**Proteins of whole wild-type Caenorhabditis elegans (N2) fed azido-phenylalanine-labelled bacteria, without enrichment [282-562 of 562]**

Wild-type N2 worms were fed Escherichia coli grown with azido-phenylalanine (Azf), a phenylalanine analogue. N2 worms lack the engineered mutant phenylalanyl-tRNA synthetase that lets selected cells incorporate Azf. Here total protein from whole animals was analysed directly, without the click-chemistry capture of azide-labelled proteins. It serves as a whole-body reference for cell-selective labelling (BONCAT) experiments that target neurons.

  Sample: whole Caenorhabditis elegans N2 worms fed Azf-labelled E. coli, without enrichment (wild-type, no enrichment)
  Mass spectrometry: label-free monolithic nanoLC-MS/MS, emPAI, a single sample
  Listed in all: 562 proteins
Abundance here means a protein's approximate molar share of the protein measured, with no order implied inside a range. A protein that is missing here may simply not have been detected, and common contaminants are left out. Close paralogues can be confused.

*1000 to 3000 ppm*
gene,accession,protein
csq-1,Q20203,Calsequestrin
dpf-5,Q9TYX1,Dipeptidyl Peptidase Four (IV) family
erfa-3,O45622,Eukaryotic Release FActor homolog
fgt-1,O44827,Facilitated glucose transporter protein 1
haf-4,Q9TZD9,HAlF transporter (PGP related)
hmg-12,G5EDQ2,High mobility group protein hmg-12
lec-1,O45904,Galectin
map-2,H1UBK1,Methionine aminopeptidase 2
myo-5,Q21000,MYOsin heavy chain structural genes
nex-3,Q27473,Annexin
nprt-1,Q95XX1,Nicotinate phosphoribosyltransferase
pah-1,P90925,Phenylalanine-4-hydroxylase
pmt-1,Q23552,Phosphoethanolamine N-methyltransferase 1
ppm-1.A,Q19775,Protein phosphatase ppm-1.A
ribo-1,Q9GZH4,Dolichyl-diphosphooligosaccharide--protein glycosyltransferase subunit 1
rplp-0,Q93572,Large ribosomal subunit protein uL10
rpt-1,Q18787,26S proteasome regulatory subunit 7
sucl-1,P53596,"Succinate--CoA ligase [ADP/GDP-forming] subunit alpha, mitochondrial"
T22D1.3,Q9GZH3,Inosine-5'-monophosphate dehydrogenase
T25B9.9,Q17761,"6-phosphogluconate dehydrogenase, decarboxylating"
tbcb-1,Q20728,Tubulin-specific chaperone B
ucr-1,P98080,"Cytochrome b-c1 complex subunit 1, mitochondrial"
ZK550.6,O62515,Probable phytanoyl-CoA dioxygenase

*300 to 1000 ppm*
gene,accession,description
aagr-3,Q20239,Acid Alpha Glucosidase Relate
aars-2,O01541,"Alanine--tRNA ligase, cytoplasmic"
abcf-3,Q20306,"ABC transporter, class F"
acaa-2,O45552,ACetyl-CoA Acyltransferase 2 homolog
acl-14,Q95R03,ACyLtransferase-like
acly-1,P53585,Probable ATP-citrate synthase
acly-2,P90731,ATP-citrate synthase
aco-1,Q23500,Cytoplasmic aconitate hydratase
aco-2,P34455,"Probable aconitate hydratase, mitochondrial"
acs-11,Q20264,Fatty Acid CoA Synthetase family
acs-13,V6CLI5,Fatty Acid CoA Synthetase family
acs-19,Q18496,Acetyl-coenzyme A synthetase
acs-22,Q18916,Fatty Acid CoA Synthetase family
adr-1,Q9U3D6,A-to-I RNA editing regulator adr-1
adsl-1,Q21774,Adenylosuccinate lyase
akap-1,Q09285,KH domain-containing protein akap-1
akt-1,Q17941,Serine/threonine-protein kinase akt-1
aldo-2,P46563,Fructose-bisphosphate aldolase 2
alh-1,Q20780,ALdehyde deHydrogenase
alh-3,G5ECV9,10-formyltetrahydrofolate dehydrogenase
apb-1,Q9N4F3,AP complex subunit beta
app-1,O44750,Xaa-Pro aminopeptidase app-1
arrd-25,Q17624,ARRestin Domain protein
arx-1,Q9N4I0,Actin-related protein 3
asna-1,P30632,ATPase asna-1
B0334.3,Q17474,2-hydroxyacyl-CoA lyase
B0395.3,Q17499,Choline/carnitine acyltransferase domain-containing protein
best-14,Q19978,Bestrophin homolog 14
C05D11.1,P48053,Uncharacterized protein C05D11.1
C06A6.4,Q5WRS4,Aminoacylase
C14B9.2,P34329,Probable protein disulfide-isomerase A4
C28H8.3,Q09475,Uncharacterized helicase C28H8.3
cand-1,G5ED41,Cullin-associated NEDD8-dissociated protein 1
cars-1,O76618,Cysteinyl Amino-acyl tRNA Synthetase
cbd-1,O45599,Chitin-binding domain protein cbd-1
cbl-1,O02215,Cystathionine Beta Lyase
cct-3,Q9N4J8,T-complex protein 1 subunit gamma
cct-4,P47208,T-complex protein 1 subunit delta
cct-5,P47209,T-complex protein 1 subunit epsilon
cct-7,Q9TZS5,Chaperonin Containing TCP-1
cct-8,Q9N358,T-complex protein 1 subunit theta
cdr-2,G5ECX9,CaDmium Responsive
CELE_F28B4.3,Q19853,C-type LECtin
CELE_F31D4.2,O45417,Sugar phosphate phosphatase
CELE_F42C5.9,Q20329,PH domain-containing protein
CELE_H34C03.2,V6CJY2,Ubiquitin carboxyl-terminal hydrolase
CELE_K07E3.4,Q21284,formate--tetrahydrofolate ligase
CELE_M03F8.3,A9D4S6,Pre-mRNA-splicing factor Syf1/CRNKL1-like C-terminal HAT-repeats domain-containing protein
CELE_M57.2,Q9TYY0,Geranylgeranyl transferase type-2 subunit alpha
CELE_R02D3.1,U4PFH6,Saccharopine dehydrogenase
CELE_T04A8.7,Q22137,"1,4-alpha-glucan branching enzyme"
CELE_T08G11.1,Q94010,Vacuolar protein sorting-associated protein 13
CELE_T12D8.9,G5EFT0,Protein PFC0760c-like
CELE_T14G10.5,F5GUA3,Coatomer subunit gamma
CELE_T14G8.3,Q22515,Hypoxia up-regulated protein 1
CELE_T16G1.9,Q9U367,EIF3k
CELE_T22B11.4,O44561,Protein kinase domain-containing protein
CELE_T23E7.2,H2KZS2,Aggrecan core protein
CELE_T25C12.3,G5ECR0,C-type LECtin
CELE_W05H9.1,Q23179,Lysosome-Related Organelle protein
CELE_W07E11.1,K8F7V7,glutamate synthase (NADH)
CELE_Y104H12D.3,Q966E7,sphinganine-1-phosphate aldolase
CELE_Y37E3.17,Q6AW03,"Dimethylglycine dehydrogenase, mitochondrial"
CELE_Y53G8AL.2,Q9N3H3,"NADH dehydrogenase [ubiquinone] 1 alpha subcomplex subunit 9, mitochondrial"
CELE_Y71H10B.1,Q86MI3,Cytosolic purine 5'-nucleotidase
CELE_ZC412.3,A0A1C3NSL5,Abnormal cell migration protein 18-like fibronectin type I domain-containing protein
cif-1,Q94261,COP9/Signalosome and eIF3 complex-shared subunit 1
clp-1,P34308,Calpain clp-1
copb-1,Q9TYL9,Coatomer subunit beta
copb-2,Q20168,Probable coatomer subunit beta'
copd-1,Q09236,Probable coatomer subunit delta
csn-3,Q9N425,COP9 signalosome complex subunit 3
csr-1,H2KZD5,Chromosome-Segregation and RNAi deficient
ctl-3,Q8MYL7,Catalase
cul-1,Q17389,Cullin-1
cyp-37a1,Q9XVA6,CYtochrome P450 family
czw-1,Q19642,Centromere/kinetochore protein zw10 homolog
dars-1,Q03577,"Aspartate--tRNA ligase, cytoplasmic"
ddx-17,Q9XUW5,DEAD boX helicase homolog
ddx-19,Q22308,DEAD boX helicase homolog
deb-1,P19826,Vinculin
dlg-1,G5ECY0,Disks large homolog 1
dnj-29,Q9U1V9,DNaJ domain (Prokaryotic heat shock protein)
dpy-18,Q10576,Prolyl 4-hydroxylase subunit alpha-1
dpyd-1,Q18164,Dihydropyrimidine dehydrogenase [NADP(+)]
dur-1,H9G2U2,Dauer Up-Regulated
ech-1.2,Q9GYT0,Enoyl-CoA Hydratase
efhd-1,Q9U2A6,EF HanD calcium binding protein
eftu-2,Q23463,Elongation Factor TU family
egl-30,G5EGU1,Guanine nucleotide-binding protein subunit alpha
egl-45,P34339,Eukaryotic translation initiation factor 3 subunit A
eif-3.C,O02328,Eukaryotic translation initiation factor 3 subunit C
eps-8,A0A061ACP8,EPS (Human endocytosis) related
erfa-1,O16520,Eukaryotic peptide chain release factor subunit 1
F25B5.6,Q09509,Putative folylpolyglutamate synthase
fasn-1,P91871,Fatty Acid SyNthase
gcs-1,Q20117,Glutamate--cysteine ligase
gcst-1,Q22968,Aminomethyltransferase
gdi-1,Q2V4S2,Rab GDP dissociation inhibitor
gfat-1,Q19130,Glutamine-Fructose 6-phosphate AminoTransferase homolog
gfat-2,Q19699,Glutamine-Fructose 6-phosphate AminoTransferase homolog
gldc-1,Q21962,Glycine cleavage system P protein
glh-1,P34689,ATP-dependent RNA helicase glh-1
glp-4,Q9U1Q4,Valine--tRNA ligase
got-1.2,Q22067,"Aspartate aminotransferase, cytoplasmic"
gpdh-3,P90795,"Probable glycerol-3-phosphate dehydrogenase, mitochondrial"
haly-1,Q20502,Histidine ammonia-lyase
hex-1,Q22492,Beta-hexosaminidase A
hpo-29,Q8WTL6,"N-alpha-acetyltransferase 16, NatA auxiliary subunit"
hsp-6,P11141,Heat shock protein hsp-6
hsr-9,Q7JKP6,Protein hsr-9
iars-1,Q21926,"Isoleucine--tRNA ligase, cytoplasmic"
ifa-1,P90901,Intermediate filament protein ifa-1
ifa-4,P90900,Intermediate filament protein ifa-4
ifb-1,Q19289,Intermediate filament protein ifb-1
iffb-1,G5EGT7,Eukaryotic translation initiation factor eIF5B
ifo-1,Q20330,Intermediate Filament Organize
imb-1,Q9BIB8,IMportin Beta family
imb-3,Q9N5V3,IMportin Beta family
immt-1,Q22505,MICOS complex subunit MIC60-1
imp-2,P49049,Intramembrane protease 2
irg-7,A0A131MBU3,Protein irg-7
jhdm-1,Q95Q98,JmjC domain-containing histone demethylation protein 1
kin-3,P18334,Casein kinase II subunit alpha
klo-1,Q18758,KLOtho (Mammalian aging-associated protein) homolog
laf-1,D0PV95,ATP-dependent RNA helicase laf-1
lam-1,O44565,LAMinin related. See also lmb
lam-2,Q18823,Laminin-like protein lam-2
lap-1,P34629,Leucine aminopeptidase 1
larp-1,D5MCN2,La-related protein 1
lars-1,Q09996,Leucine--tRNA ligase
ldh-1,Q27888,L-lactate dehydrogenase
lea-1,H2FLK7,Plant Late Embryo Abundant (LEA) related
lem-2,Q9XTB5,LEM protein 2
let-805,Q9UB28,Myotactin form B
lron-7,Q21164,ELRR (Extracellular Leucine-Rich Repeat) ONly
mca-1,G5EFR6,Plasma membrane calcium-transporting ATPase mca-1
mca-2,Q9TYP9,Calcium-transporting ATPase
mca-3,Q95XP5,Calcium-transporting ATPase
mcm-3,Q9XVR7,DNA helicase
mcm-7,O16297,DNA helicase
mdh-1,Q9UAV5,"Malate dehydrogenase, cytoplasmic"
men-1,Q9U296,Malic enzyme
mig-6,O76840,Papilin
mogs-1,Q19426,Mannosyl-oligosaccharide glucosidase
mrg-1,A7DTF0,Mortality factor related protein 1
mtr-4,Q23223,mRNA transport homolog 4
mua-6,O02365,Intermediate filament protein ifa-2
mvk-1,Q65XX9,MeValonate Kinase
myo-1,P02567,Myosin-1
nars-1,Q19722,"Asparagine--tRNA ligase, cytoplasmic"
ncbp-1,O01763,Nuclear cap-binding protein subunit 1
nex-1,G5EEA8,Annexin
nkat-3,Q8MP09,Nematode Kynurenine AminoTransferase
nmy-1,Q20641,Non-muscle MYosin
noah-1,H8W3Y1,NOmpA Homolog (Drosophila nompA: no mechanoreceptor potential A)
nog-1,O44411,Nucleolar GTP-binding protein 1
nuo-1,Q17880,"NADH dehydrogenase [ubiquinone] flavoprotein 1, mitochondrial"
nuo-4,Q21233,"NADH dehydrogenase [ubiquinone] 1 alpha subcomplex subunit 10, mitochondrial"
oatr-1,Q18040,"Probable ornithine aminotransferase, mitochondrial"
paa-1,Q09543,Probable serine/threonine-protein phosphatase PP2A regulatory subunit
pam-1,Q4TT88,Puromycin-sensitive aminopeptidase
pat-12,Q95QA6,Protein pat-12
pat-3,Q27874,Integrin beta pat-3
pat-4,Q9TZC4,Integrin-linked protein kinase homolog pat-4
pcca-1,Q19842,"Propionyl-CoA carboxylase alpha chain, mitochondrial"
pgl-1,Q304E5,Uncharacterized protein
pgl-3,G5EBV6,Guanyl-specific ribonuclease pgl-3
plin-1,A8WHP8,Perilipin-1 homolog
pmp-1,Q18597,Peroxisomal Membrane Protein related
pod-2,H2L0M0,Acetyl-CoA carboxylase
ppm-1.G,P49595,Protein phosphatase ppm-1.G
ppm-2,P49596,Probable protein phosphatase 2C T23F11.1
pqn-22,H2KZA3,Prion-like-(Q/N-rich)-domain-bearing protein
pyc-1,O17732,Pyruvate carboxylase 1
qars-1,O62431,Probable glutamine--tRNA ligase
rars-1,Q19825,"Probable arginine--tRNA ligase, cytoplasmic"
ret-1,G5EDI2,Reticulon-like protein
rfc-4,P53016,Replication factor C subunit 4
rme-1,G5ECC3,Receptor Mediated Endocytosis
rpn-1,Q9GZH5,"Proteasome Regulatory Particle, Non-ATPase-like"
rpn-2,Q18115,26S proteasome non-ATPase regulatory subunit 1
rpn-5,Q19324,"Proteasome Regulatory Particle, Non-ATPase-like"
rpn-9,Q22253,"Proteasome Regulatory Particle, Non-ATPase-like"
rpt-2,O16368,Probable 26S proteasome regulatory subunit 4
rpt-4,O17071,Probable 26S proteasome regulatory subunit 10B
sars-1,Q18678,"Probable serine--tRNA ligase, cytoplasmic"
sax-7,Q53U87,Neuroglian
scav-3,Q9XTT3,SCAVenger receptor (CD36 family) related
snrp-200,Q9U2G0,U5 small nuclear ribonucleoprotein 200 kDa helicase
spc-1,Q21408,SPeCtrin
sqrd-1,O62133,Sulfide Quinone oxidoReDuctase
srpa-72,P91240,Signal recognition particle subunit SRP72
sti-1,O16259,Stress-induced-phosphoprotein 1
syf-1,P91175,SYF pre-mRNA splicing factor homolog
tag-10,G5EG67,Protein TolB
tars-1,P52709,"Threonine--tRNA ligase, cytoplasmic"
tbh-1,Q9XTQ6,Tyramine beta-hydroxylase
tin-44,O02161,Probable mitochondrial import inner membrane translocase subunit tin-44
tps-1,Q7YZT6,"Alpha,alpha-trehalose-phosphate synthase [UDP-forming] 1"
tsn-1,Q19328,Tudor Staphylococcal Nuclease homolog
ttll-12,Q09512,Tubulin--tyrosine ligase-like protein 12
tufm-1,G5ECM6,Elongation factor Tu homologue
uaf-1,P90978,Splicing factor U2AF 65 kDa subunit
unc-116,P34540,Kinesin heavy chain
unc-18,P34815,Acetylcholine regulator unc-18
unc-22,Q23551,Twitchin
unc-32,P30628,V-type proton ATPase 116 kDa subunit a 1
unc-52,Q06561,Basement membrane proteoglycan
unc-70,E0AHA7,Spectrin beta chain
upb-1,Q19437,UreidoPropionase Beta
usp-5,P91502,Ubiquitinyl hydrolase 1
vab-10,G5EEC4,VAB-10A protein
vgln-1,Q17832,ViGiLN homolog
vha-6,G5EGP4,V-type proton ATPase 116 kDa subunit a 3
vps-4,Q9BL83,Related to yeast Vacuolar Protein Sorting factor
W03F9.1,O16999,Zinc finger protein ZPR1 homolog
Y37D8A.2,Q9XWV2,Putative phospholipase B-like 1
Y51H4A.7,Q9NAE2,Probable urocanate hydratase
Y92H12BR.3,Q9BPN8,Uncharacterized protein Y92H12BR.3
yars-1,G5ED95,Tyrosine--tRNA ligase
ymel-1,P54813,ATP-dependent zinc metalloprotease YME1 homolog
ZC434.8,Q27535,Probable arginine kinase ZC434.8

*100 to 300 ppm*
symbol,protein id,protein name
abts-1,B3WFV9,Anion exchange protein
C14C10.5,Q17971,Proteasome activator complex subunit 4
CELE_F21C10.7,Q19663,Ig-like domain-containing protein
CELE_Y16B4A.2,K8ESM2,Carboxypeptidase
CELE_ZC247.1,G5EBP5,63 kDa sperm flagellar membrane protein
cht-3,Q18143,Chitinase-like protein C25A8.4
copa-1,Q9N4H7,Coatomer subunit alpha
cra-1,Q21986,N-terminal acetyltransferase B complex subunit NAA25 homolog
dhc-1,Q19020,"Dynein heavy chain, cytoplasmic"
epi-1,A0A061AJI9,Uncharacterized protein
F14E5.2,Q19459,Golgi apparatus protein 1 homolog
fln-1,U4PBJ9,FiLamiN (Actin binding protein) homolog
gbf-1,G5EGS5,Golgi-specific brefeldin A-resistance guanine nucleotide exchange factor 1 homolog
gcy-28,Q86GV3,Receptor-type guanylate cyclase gcy-28
hmr-1,Q967F4,Cadherin-related hmr-1
ifg-1,Q21531,Initiation Factor 4G (eIF4G) family
itx-1,O45000,InTestinal NeureXin-like
ketn-1,V6CLP5,Kettin homolog
lfi-1,H2L0I2,Lin-5 (Five) Interacting protein
npa-1,G5EF32,Nematode Polyprotein Allergen related
nra-4,H2KYE0,Nicotinic receptor-associated protein 4
pfas-1,Q19311,Probable phosphoribosylformylglycinamidine synthase
rme-8,G5ED36,Endocytosis protein RME-8
sel-2,Q19317,Putative neurobeachin homolog
sma-1,G5EFW3,Spectrin beta chain
tln-1,G5EGK1,FERM domain-containing protein
uggt-1,Q9GPA0,UDP-Glucose Glycoprotein glucosylTransferase
unc-44,Q17490,AO66 ankyrin
unc-89,O01761,Muscle M-line assembly protein unc-89

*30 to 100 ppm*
gene name,protein id,description
anc-1,Q9N4M4,Nuclear anchorage protein 1
dig-1,Q09165,Mesocentin
eel-1,U4PBY0,Enhancer of EfL-1 mutant phenotype
frm-1,G5EEG8,FERM domain (Protein4.1-ezrin-radixin-moesin) family
him-4,G5EG33,Hemicentin
ttn-1,G4SLH0,Titin homolog